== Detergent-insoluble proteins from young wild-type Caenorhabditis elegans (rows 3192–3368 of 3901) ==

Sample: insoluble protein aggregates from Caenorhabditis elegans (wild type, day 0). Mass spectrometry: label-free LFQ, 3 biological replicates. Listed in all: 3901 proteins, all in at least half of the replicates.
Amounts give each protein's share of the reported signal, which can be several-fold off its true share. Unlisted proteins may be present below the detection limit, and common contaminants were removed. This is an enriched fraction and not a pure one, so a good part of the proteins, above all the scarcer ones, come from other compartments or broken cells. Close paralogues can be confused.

{"gene": "maph-1.3", "protein_name": "Microtubule-associated protein futsch", "share (ppm)": 9.2, "detected_in": "3/3"}
{"gene": "kin-20", "protein_name": "Casein kinase I isoform delta", "share (ppm)": 9.2, "detected_in": "3/3"}
{"gene": "CELE_K11D9.3", "protein_name": "Major facilitator superfamily (MFS) profile domain-containing protein", "share (ppm)": 9.2, "detected_in": "3/3"}
{"gene": "rpap-3", "protein_name": "RNA polymerase II-associated protein 3", "share (ppm)": 9.2, "detected_in": "3/3"}
{"gene": "cyp-25a2", "protein_name": "Cytochrome P450", "share (ppm)": 9.2, "detected_in": "3/3"}
{"gene": "usp-39", "protein_name": "Ubiquitin carboxyl-terminal hydrolase 39", "share (ppm)": 9.2, "detected_in": "3/3"}
{"gene": "dpf-2", "protein_name": "Dipeptidyl peptidase family member 2", "share (ppm)": 9.2, "detected_in": "3/3"}
{"gene": "pak-1", "protein_name": "Serine/threonine-protein kinase pak-1", "share (ppm)": 9.2, "detected_in": "3/3"}
{"gene": "fli-1", "protein_name": "Protein flightless-1 homolog", "share (ppm)": 9.2, "detected_in": "3/3"}
{"gene": "CELE_F13D11.3", "protein_name": "Protein-tyrosine-phosphatase", "share (ppm)": 9.2, "detected_in": "2/3"}
{"gene": "CELE_F26A3.1", "protein_name": "Lipid droplet-associated hydrolase", "share (ppm)": 9.2, "detected_in": "3/3"}
{"gene": "fubl-1", "protein_name": "K Homology domain-containing protein", "share (ppm)": 9.1, "detected_in": "3/3"}
{"gene": "hda-5", "protein_name": "Histone deacetylase domain-containing protein", "share (ppm)": 9.1, "detected_in": "3/3"}
{"gene": "nape-2/nape-1", "protein_name": "N-acyl-phosphatidylethanolamine-hydrolyzing phospholipase D 2", "share (ppm)": 9.1, "detected_in": "3/3"}
{"gene": "ina-1", "protein_name": "Integrin alpha ina-1", "share (ppm)": 9.1, "detected_in": "3/3"}
{"gene": "sqv-6", "protein_name": "Xylosyltransferase sqv-6", "share (ppm)": 9.1, "detected_in": "3/3"}
{"gene": "gst-43", "protein_name": "maleylacetoacetate isomerase", "share (ppm)": 9.1, "detected_in": "3/3"}
{"gene": "E02H1.1", "protein_name": "Probable dimethyladenosine transferase", "share (ppm)": 9.1, "detected_in": "3/3"}
{"gene": "dod-18", "protein_name": "Nucleotide PPase", "share (ppm)": 9, "detected_in": "3/3"}
{"gene": "lars-2", "protein_name": "leucine--tRNA ligase", "share (ppm)": 9, "detected_in": "3/3"}
{"gene": "rsp-7", "protein_name": "Probable splicing factor, arginine/serine-rich 7", "share (ppm)": 9, "detected_in": "3/3"}
{"gene": "nish-1", "protein_name": "PX domain-containing protein", "share (ppm)": 9, "detected_in": "3/3"}
{"gene": "CELE_F54E12.2", "protein_name": "Transcription termination factor 2", "share (ppm)": 9, "detected_in": "3/3"}
{"gene": "CELE_Y52B11A.10", "protein_name": "MI domain-containing protein", "share (ppm)": 9, "detected_in": "3/3"}
{"gene": "spe-15", "protein_name": "Myosin motor domain-containing protein", "share (ppm)": 9, "detected_in": "2/3"}
{"gene": "C55A6.7", "protein_name": "DeHydrogenases, Short chain", "share (ppm)": 8.9, "detected_in": "3/3"}
{"gene": "CELE_Y18H1A.4", "protein_name": "Histidine phosphatase family protein", "share (ppm)": 8.9, "detected_in": "3/3"}
{"gene": "rtfo-1", "protein_name": "RNA polymerase-associated protein RTF1 homolog", "share (ppm)": 8.9, "detected_in": "3/3"}
{"gene": "tre-2", "protein_name": "Trehalase", "share (ppm)": 8.9, "detected_in": "3/3"}
{"gene": "ncs-2", "protein_name": "Neuronal calcium sensor 2", "share (ppm)": 8.9, "detected_in": "3/3"}
{"gene": "exoc-7", "protein_name": "Exocyst complex component 7", "share (ppm)": 8.9, "detected_in": "3/3"}
{"gene": "mep-1", "protein_name": "MOG interacting and ectopic P-granules protein 1", "share (ppm)": 8.9, "detected_in": "3/3"}
{"gene": "atgp-2", "protein_name": "Glycosyl hydrolase family 13 catalytic domain-containing protein", "share (ppm)": 8.9, "detected_in": "3/3"}
{"gene": "lbp-4", "protein_name": "Fatty acid-binding protein homolog 4", "share (ppm)": 8.9, "detected_in": "3/3"}
{"gene": "puf-7/puf-6", "protein_name": "Pumilio domain-containing protein 7", "share (ppm)": 8.9, "detected_in": "3/3"}
{"gene": "pnk-4", "protein_name": "4'-phosphopantetheine phosphatase", "share (ppm)": 8.9, "detected_in": "3/3"}
{"gene": "rab-33", "protein_name": "Ras-related protein Rab-33", "share (ppm)": 8.9, "detected_in": "3/3"}
{"gene": "CELE_Y54G11A.3", "protein_name": "RNA helicase", "share (ppm)": 8.8, "detected_in": "3/3"}
{"gene": "dhs-4", "protein_name": "Short-chain dehydrogenase/reductase 3", "share (ppm)": 8.8, "detected_in": "3/3"}
{"gene": "epg-5", "protein_name": "Ectopic P granules protein 5", "share (ppm)": 8.8, "detected_in": "3/3"}
{"gene": "unc-104", "protein_name": "Kinesin-like protein unc-104", "share (ppm)": 8.8, "detected_in": "3/3"}
{"gene": "CELE_ZK228.4", "protein_name": "N-acetyltransferase domain-containing protein", "share (ppm)": 8.8, "detected_in": "2/3"}
{"gene": "dnj-27", "protein_name": "DnaJ homolog subfamily C member 10", "share (ppm)": 8.8, "detected_in": "3/3"}
{"gene": "gtf-2f1", "protein_name": "Transcription initiation factor IIF subunit alpha", "share (ppm)": 8.8, "detected_in": "3/3"}
{"gene": "CELE_T16G12.6", "protein_name": "Exportin-T", "share (ppm)": 8.7, "detected_in": "3/3"}
{"gene": "cdc-37", "protein_name": "Probable Hsp90 co-chaperone cdc37", "share (ppm)": 8.7, "detected_in": "3/3"}
{"gene": "ipla-2", "protein_name": "Intracellular phospholipase A2", "share (ppm)": 8.7, "detected_in": "3/3"}
{"gene": "CELE_Y59A8B.8", "protein_name": "Gamma-soluble NSF attachment protein", "share (ppm)": 8.7, "detected_in": "3/3"}
{"gene": "CELE_K08C7.6", "protein_name": "GLPGLI family protein", "share (ppm)": 8.7, "detected_in": "3/3"}
{"gene": "ftn-1", "protein_name": "Ferritin", "share (ppm)": 8.7, "detected_in": "3/3"}
{"gene": "rnst-2", "protein_name": "Ribonuclease T2 protein rnst-2", "share (ppm)": 8.7, "detected_in": "3/3"}
{"gene": "C53D6.7", "protein_name": "Galectin", "share (ppm)": 8.7, "detected_in": "3/3"}
{"gene": "dec-7", "protein_name": "Defecation cycle abnormal dec-7", "share (ppm)": 8.7, "detected_in": "3/3"}
{"gene": "ugt-5", "protein_name": "UDP-glucuronosyltransferase", "share (ppm)": 8.7, "detected_in": "3/3"}
{"gene": "C32H11.4", "protein_name": "CUB-like domain-containing protein", "share (ppm)": 8.7, "detected_in": "3/3"}
{"gene": "air-2", "protein_name": "Aurora/IPL1-related protein kinase 2", "share (ppm)": 8.7, "detected_in": "3/3"}
{"gene": "let-504", "protein_name": "NF-kappa-B-activating protein C-terminal domain-containing protein", "share (ppm)": 8.7, "detected_in": "2/3"}
{"gene": "CELE_Y6B3B.9", "protein_name": "C2H2-type domain-containing protein", "share (ppm)": 8.7, "detected_in": "3/3"}
{"gene": "CELE_R02F11.3", "protein_name": "Cation efflux protein cytoplasmic domain-containing protein", "share (ppm)": 8.6, "detected_in": "3/3"}
{"gene": "cest-35.1", "protein_name": "Carboxylic ester hydrolase", "share (ppm)": 8.6, "detected_in": "3/3"}
{"gene": "C48B4.10", "protein_name": "Uncharacterized protein C48B4.10", "share (ppm)": 8.6, "detected_in": "3/3"}
{"gene": "CELE_W05F2.3", "protein_name": "Transmembrane protein", "share (ppm)": 8.6, "detected_in": "3/3"}
{"gene": "kmo-1", "protein_name": "Kynurenine 3-monooxygenase", "share (ppm)": 8.6, "detected_in": "3/3"}
{"gene": "C08F11.12/Y45F10C.2", "protein_name": "UPF0375 protein C08F11.12", "share (ppm)": 8.5, "detected_in": "3/3"}
{"gene": "hmg-11", "protein_name": "HMG", "share (ppm)": 8.5, "detected_in": "3/3"}
{"gene": "CELE_F42A10.6", "protein_name": "MD-2-related lipid-recognition domain-containing protein", "share (ppm)": 8.5, "detected_in": "3/3"}
{"gene": "clpf-1", "protein_name": "Protein clpf-1", "share (ppm)": 8.5, "detected_in": "3/3"}
{"gene": "efr-3", "protein_name": "Protein EFR3 homolog", "share (ppm)": 8.5, "detected_in": "3/3"}
{"gene": "oig-2", "protein_name": "Ig-like domain-containing protein", "share (ppm)": 8.5, "detected_in": "3/3"}
{"gene": "pde-6", "protein_name": "Probable 3',5'-cyclic phosphodiesterase pde-6", "share (ppm)": 8.5, "detected_in": "3/3"}
{"gene": "CELE_W01F3.2", "protein_name": "Uncharacterized protein", "share (ppm)": 8.5, "detected_in": "3/3"}
{"gene": "cdk-9", "protein_name": "Probable cyclin-dependent kinase 9", "share (ppm)": 8.5, "detected_in": "3/3"}
{"gene": "glh-3", "protein_name": "ATP-dependent RNA helicase glh-3", "share (ppm)": 8.5, "detected_in": "3/3"}
{"gene": "mrpl-11", "protein_name": "Large ribosomal subunit protein uL11m", "share (ppm)": 8.5, "detected_in": "3/3"}
{"gene": "CELE_ZK899.2", "protein_name": "Acyltransferase 3 domain-containing protein", "share (ppm)": 8.4, "detected_in": "2/3"}
{"gene": "gfi-2", "protein_name": "ANK_REP_REGION domain-containing protein", "share (ppm)": 8.4, "detected_in": "3/3"}
{"gene": "mrg-1", "protein_name": "Mortality factor related protein 1", "share (ppm)": 8.4, "detected_in": "2/3"}
{"gene": "F57B9.1", "protein_name": "Putative pyridoxamine 5'-phosphate oxidase", "share (ppm)": 8.4, "detected_in": "3/3"}
{"gene": "CELE_K01H12.4", "protein_name": "Breast cancer type 2 susceptibility protein homolog", "share (ppm)": 8.4, "detected_in": "2/3"}
{"gene": "ykt-6", "protein_name": "YKT6 (Yeast v-SNARE) homolog", "share (ppm)": 8.4, "detected_in": "3/3"}
{"gene": "mans-2", "protein_name": "Mannosyl-oligosaccharide 1,2-alpha-mannosidase mans-2", "share (ppm)": 8.4, "detected_in": "2/3"}
{"gene": "cyn-11", "protein_name": "Peptidyl-prolyl cis-trans isomerase 11", "share (ppm)": 8.3, "detected_in": "2/3"}
{"gene": "CELE_ZC434.9", "protein_name": "ShKT domain-containing protein", "share (ppm)": 8.3, "detected_in": "3/3"}
{"gene": "rep-1", "protein_name": "Rab proteins geranylgeranyltransferase component A 1", "share (ppm)": 8.3, "detected_in": "3/3"}
{"gene": "unc-26", "protein_name": "Synaptojanin", "share (ppm)": 8.3, "detected_in": "3/3"}
{"gene": "ddx-10", "protein_name": "ATP-dependent RNA helicase", "share (ppm)": 8.3, "detected_in": "3/3"}
{"gene": "clec-88", "protein_name": "C-type lectin domain-containing protein 88", "share (ppm)": 8.3, "detected_in": "3/3"}
{"gene": "CELE_ZK484.3", "protein_name": "Histone H1", "share (ppm)": 8.3, "detected_in": "3/3"}
{"gene": "nhl-1", "protein_name": "RING finger protein nhl-1", "share (ppm)": 8.3, "detected_in": "3/3"}
{"gene": "inpp-4b", "protein_name": "Inositol polyphosphate-4-phosphatase", "share (ppm)": 8.2, "detected_in": "3/3"}
{"gene": "nuaf-3", "protein_name": "NADH dehydrogenase [ubiquinone] 1 alpha subcomplex assembly factor 3", "share (ppm)": 8.2, "detected_in": "3/3"}
{"gene": "CELE_F20G2.3", "protein_name": "CRAL-TRIO domain-containing protein", "share (ppm)": 8.2, "detected_in": "3/3"}
{"gene": "C02C2.6", "protein_name": "TIP41-like protein", "share (ppm)": 8.2, "detected_in": "3/3"}
{"gene": "C48B6.2", "protein_name": "U3 small nucleolar ribonucleoprotein protein imp3", "share (ppm)": 8.2, "detected_in": "3/3"}
{"gene": "poml-3", "protein_name": "SMP-30/Gluconolactonase/LRE-like region domain-containing protein", "share (ppm)": 8.2, "detected_in": "3/3"}
{"gene": "klp-19", "protein_name": "Kinesin-like protein klp-19", "share (ppm)": 8.2, "detected_in": "3/3"}
{"gene": "B0024.11", "protein_name": "Putative pseudouridine synthase B0024.11", "share (ppm)": 8.2, "detected_in": "3/3"}
{"gene": "gex-4", "protein_name": "GPN-loop GTPase 3", "share (ppm)": 8.2, "detected_in": "3/3"}
{"gene": "mei-1", "protein_name": "Meiotic spindle formation protein mei-1", "share (ppm)": 8.1, "detected_in": "3/3"}
{"gene": "zyx-1", "protein_name": "Zyxin", "share (ppm)": 8.1, "detected_in": "3/3"}
{"gene": "rab-3", "protein_name": "Ras-related protein Rab-3", "share (ppm)": 8.1, "detected_in": "3/3"}
{"gene": "B0564.2", "protein_name": "Fe2OG dioxygenase domain-containing protein", "share (ppm)": 8.1, "detected_in": "3/3"}
{"gene": "ppat-1", "protein_name": "Amidophosphoribosyltransferase", "share (ppm)": 8.1, "detected_in": "3/3"}
{"gene": "algn-9", "protein_name": "Alpha-1,2-mannosyltransferase algn-9", "share (ppm)": 8.1, "detected_in": "3/3"}
{"gene": "chmp-7", "protein_name": "Charged multivesicular body protein 7", "share (ppm)": 8, "detected_in": "3/3"}
{"gene": "bpl-1", "protein_name": "BPL/LPL catalytic domain-containing protein", "share (ppm)": 8, "detected_in": "3/3"}
{"gene": "plag-15", "protein_name": "PhosphoLipase A2 Group", "share (ppm)": 8, "detected_in": "3/3"}
{"gene": "aakg-1", "protein_name": "CBS domain-containing protein", "share (ppm)": 8, "detected_in": "3/3"}
{"gene": "cdk-5", "protein_name": "Cyclin-dependent-like kinase 5", "share (ppm)": 8, "detected_in": "2/3"}
{"gene": "rrp-8", "protein_name": "Ribosomal RNA-processing protein 8", "share (ppm)": 8, "detected_in": "3/3"}
{"gene": "CELE_R12C12.9", "protein_name": "Lysosomal cobalamin transporter", "share (ppm)": 8, "detected_in": "3/3"}
{"gene": "nuc-1", "protein_name": "Deoxyribonuclease-2", "share (ppm)": 8, "detected_in": "3/3"}
{"gene": "R12E2.11", "protein_name": "Orotate phosphoribosyltransferase", "share (ppm)": 7.9, "detected_in": "3/3"}
{"gene": "dph-1", "protein_name": "2-(3-amino-3-carboxypropyl)histidine synthase subunit 1", "share (ppm)": 7.9, "detected_in": "3/3"}
{"gene": "pap-1", "protein_name": "Poly(A) polymerase", "share (ppm)": 7.9, "detected_in": "3/3"}
{"gene": "slc-30a5", "protein_name": "Proton-coupled zinc antiporter SLC30A5", "share (ppm)": 7.9, "detected_in": "3/3"}
{"gene": "CELE_Y53C12A.10", "protein_name": "tRNA-uridine aminocarboxypropyltransferase 1", "share (ppm)": 7.9, "detected_in": "3/3"}
{"gene": "scm-1", "protein_name": "Secretory carrier-associated membrane protein", "share (ppm)": 7.9, "detected_in": "3/3"}
{"gene": "fmo-2", "protein_name": "Dimethylaniline monooxygenase", "share (ppm)": 7.9, "detected_in": "3/3"}
{"gene": "fkb-1", "protein_name": "Peptidyl-prolyl cis-trans isomerase", "share (ppm)": 7.9, "detected_in": "3/3"}
{"gene": "ctf-18", "protein_name": "AAA+ ATPase domain-containing protein", "share (ppm)": 7.9, "detected_in": "3/3"}
{"gene": "pelo-1", "protein_name": "Protein pelota homolog", "share (ppm)": 7.9, "detected_in": "3/3"}
{"gene": "mmab-1", "protein_name": "Corrinoid adenosyltransferase MMAB", "share (ppm)": 7.9, "detected_in": "3/3"}
{"gene": "rad-51", "protein_name": "DNA repair protein RAD51 homolog", "share (ppm)": 7.9, "detected_in": "3/3"}
{"gene": "cest-17", "protein_name": "Carboxylic ester hydrolase", "share (ppm)": 7.9, "detected_in": "3/3"}
{"gene": "madd-3", "protein_name": "Probable dual specificity protein kinase madd-3", "share (ppm)": 7.9, "detected_in": "3/3"}
{"gene": "CELE_R08F11.1", "protein_name": "Non-lysosomal glucosylceramidase", "share (ppm)": 7.9, "detected_in": "3/3"}
{"gene": "CELE_Y55F3BR.1", "protein_name": "ATP-dependent RNA helicase DDX1", "share (ppm)": 7.9, "detected_in": "3/3"}
{"gene": "ugt-28", "protein_name": "glucuronosyltransferase", "share (ppm)": 7.9, "detected_in": "3/3"}
{"gene": "zyg-8", "protein_name": "Serine/threonine-protein kinase zyg-8", "share (ppm)": 7.9, "detected_in": "2/3"}
{"gene": "trcs-2", "protein_name": "TRansport of membrane to Cell Surface", "share (ppm)": 7.9, "detected_in": "3/3"}
{"gene": "CELE_M05D6.2", "protein_name": "T-complex protein 11-like protein 1", "share (ppm)": 7.8, "detected_in": "3/3"}
{"gene": "scpl-1", "protein_name": "CTD small phosphatase-like protein 1", "share (ppm)": 7.8, "detected_in": "3/3"}
{"gene": "lep-2", "protein_name": "E3 ubiquitin-protein ligase makorin", "share (ppm)": 7.8, "detected_in": "3/3"}
{"gene": "mdf-2", "protein_name": "Mitotic spindle assembly checkpoint protein MAD2A", "share (ppm)": 7.8, "detected_in": "3/3"}
{"gene": "cpr-9", "protein_name": "Peptidase C1A papain C-terminal domain-containing protein", "share (ppm)": 7.8, "detected_in": "3/3"}
{"gene": "tag-343", "protein_name": "RNA polymerase II-associated factor 1 homolog", "share (ppm)": 7.8, "detected_in": "3/3"}
{"gene": "metl-1", "protein_name": "tRNA (guanine-N(7)-)-methyltransferase", "share (ppm)": 7.8, "detected_in": "3/3"}
{"gene": "eif-3.j", "protein_name": "Eukaryotic translation initiation factor 3 30 kDa subunit", "share (ppm)": 7.8, "detected_in": "3/3"}
{"gene": "dscc-1", "protein_name": "Sister chromatid cohesion protein DCC1", "share (ppm)": 7.8, "detected_in": "3/3"}
{"gene": "C02G6.2", "protein_name": "Insulin-degrading enzyme", "share (ppm)": 7.8, "detected_in": "2/3"}
{"gene": "dhfr-1", "protein_name": "Putative dihydrofolate reductase", "share (ppm)": 7.8, "detected_in": "3/3"}
{"gene": "rad-54.l2", "protein_name": "Helicase ARIP4", "share (ppm)": 7.7, "detected_in": "3/3"}
{"gene": "prx-11", "protein_name": "Peroxisomal biogenesis factor 11", "share (ppm)": 7.7, "detected_in": "3/3"}
{"gene": "cbp-1", "protein_name": "Protein cbp-1", "share (ppm)": 7.7, "detected_in": "3/3"}
{"gene": "fath-1", "protein_name": "Fatty acid 2-hydroxylase", "share (ppm)": 7.7, "detected_in": "3/3"}
{"gene": "CELE_T03F7.7", "protein_name": "CRAL-TRIO domain-containing protein", "share (ppm)": 7.7, "detected_in": "3/3"}
{"gene": "hus-1", "protein_name": "Checkpoint protein", "share (ppm)": 7.7, "detected_in": "3/3"}
{"gene": "ints-4", "protein_name": "INTegrator complex Subunit homolog", "share (ppm)": 7.6, "detected_in": "3/3"}
{"gene": "CELE_Y48B6A.13", "protein_name": "Diphosphomevalonate decarboxylase", "share (ppm)": 7.6, "detected_in": "3/3"}
{"gene": "CELE_K08D12.3", "protein_name": "CCHC-type domain-containing protein", "share (ppm)": 7.6, "detected_in": "2/3"}
{"gene": "tftc-1", "protein_name": "GTF3C1 extended winged-helix domain-containing protein", "share (ppm)": 7.6, "detected_in": "3/3"}
{"gene": "dph-6", "protein_name": "Diphthine--ammonia ligase", "share (ppm)": 7.6, "detected_in": "3/3"}
{"gene": "vps-28", "protein_name": "Vacuolar protein sorting-associated protein 28 homolog", "share (ppm)": 7.6, "detected_in": "3/3"}
{"gene": "T05G5.5", "protein_name": "Uncharacterized protein T05G5.5", "share (ppm)": 7.5, "detected_in": "3/3"}
{"gene": "CELE_ZK185.3", "protein_name": "Glycine N-acyltransferase-like protein", "share (ppm)": 7.5, "detected_in": "3/3"}
{"gene": "CELE_W09G3.7", "protein_name": "Williams-Beuren syndrome chromosomal region 16 protein", "share (ppm)": 7.5, "detected_in": "3/3"}
{"gene": "lrk-1", "protein_name": "Leucine-rich repeat serine/threonine-protein kinase 1", "share (ppm)": 7.5, "detected_in": "3/3"}
{"gene": "spg-20", "protein_name": "Inheritance of peroxisomes protein 1", "share (ppm)": 7.5, "detected_in": "3/3"}
{"gene": "cpsf-3", "protein_name": "Cleavage and polyadenylation specificity factor subunit 3", "share (ppm)": 7.5, "detected_in": "3/3"}
{"gene": "CELE_M01G12.9", "protein_name": "Decapping nuclease", "share (ppm)": 7.5, "detected_in": "3/3"}
{"gene": "CELE_K09A9.6", "protein_name": "Aspartyl/asparaginy/proline hydroxylase domain-containing protein", "share (ppm)": 7.5, "detected_in": "3/3"}
{"gene": "cyk-1", "protein_name": "WAPL domain-containing protein", "share (ppm)": 7.5, "detected_in": "3/3"}
{"gene": "znf-598", "protein_name": "RING-type E3 ubiquitin transferase", "share (ppm)": 7.4, "detected_in": "3/3"}
{"gene": "CELE_Y48A6C.4", "protein_name": "Pre-rRNA-processing protein Ipi1 N-terminal domain-containing protein", "share (ppm)": 7.4, "detected_in": "2/3"}
{"gene": "hpo-11", "protein_name": "Protein kinase domain-containing protein", "share (ppm)": 7.4, "detected_in": "3/3"}
{"gene": "pxmp-4", "protein_name": "Peroxisomal membrane protein 4", "share (ppm)": 7.4, "detected_in": "3/3"}
{"gene": "skat-1", "protein_name": "Probable amino acid transporter skat-1", "share (ppm)": 7.4, "detected_in": "2/3"}
{"gene": "fmo-1", "protein_name": "Dimethylaniline monooxygenase", "share (ppm)": 7.4, "detected_in": "3/3"}
{"gene": "pigv-1", "protein_name": "GPI mannosyltransferase pigv-1", "share (ppm)": 7.4, "detected_in": "3/3"}
{"gene": "mrpl-12", "protein_name": "Mitochondrial Ribosomal Protein, Large", "share (ppm)": 7.3, "detected_in": "2/3"}
{"gene": "CELE_F08F8.9", "protein_name": "Uncharacterized protein", "share (ppm)": 7.3, "detected_in": "2/3"}
{"gene": "vps-25", "protein_name": "Vacuolar protein-sorting-associated protein 25", "share (ppm)": 7.3, "detected_in": "3/3"}
{"gene": "phip-1", "protein_name": "Sex-regulated protein janus-B", "share (ppm)": 7.3, "detected_in": "3/3"}
{"gene": "fitm-2", "protein_name": "Acyl-coenzyme A diphosphatase FITM2", "share (ppm)": 7.3, "detected_in": "3/3"}
{"gene": "K07C11.7", "protein_name": "UPF0046 protein K07C11.7", "share (ppm)": 7.3, "detected_in": "3/3"}
{"gene": "ppt-1", "protein_name": "Palmitoyl-protein thioesterase 1", "share (ppm)": 7.3, "detected_in": "3/3"}